## CLSTN1 – Calsyntenin 1, Bos taurus

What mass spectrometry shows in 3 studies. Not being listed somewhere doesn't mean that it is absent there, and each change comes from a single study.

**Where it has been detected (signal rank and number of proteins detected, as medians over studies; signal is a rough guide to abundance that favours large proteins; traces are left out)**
vitreous humor: no. 56 of 1200 (1 study)
anterior pituitary: no. 2200 of 3800 (1 study)

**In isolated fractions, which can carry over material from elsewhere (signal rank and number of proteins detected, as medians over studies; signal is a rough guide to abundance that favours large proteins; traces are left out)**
vitreous humor, extracellular vesicles: no. 100 of 970 (1 study)
articular cartilage, culture medium: no. 120 of 470 (1 study)

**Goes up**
dexamethasone vs none, both with cytokines [culture medium of knee articular cartilage explants from 1-2-week-old calves]: 4x (n=3)
dexamethasone vs none, both with injury plus cytokines [culture medium of knee articular cartilage explants from 1-2-week-old calves]: 2.3x (n=3)

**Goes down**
TNFα/IL-6/sIL-6R cytokines vs untreated [culture medium of knee articular cartilage explants from 1-2-week-old calves]: 7.5x (n=3)
injury plus cytokines vs untreated [culture medium of knee articular cartilage explants from 1-2-week-old calves]: 3.6x (n=3)